Plasmodium falciparum Prefoldin-like protein, putative (PF3D7_0907300)

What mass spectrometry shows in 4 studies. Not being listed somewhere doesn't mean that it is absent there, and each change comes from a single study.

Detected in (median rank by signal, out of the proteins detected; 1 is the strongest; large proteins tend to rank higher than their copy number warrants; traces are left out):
* asexual blood stage (Plasmodium falciparum with Homo sapiens)	rank 1600 of 5900 (1 study)
* cultured cells	rank 1700 of 3800 (2 studies, 1500 to 2000)
* cultured cells (Plasmodium falciparum with Homo sapiens)	rank 1700 of 2600 (1 study)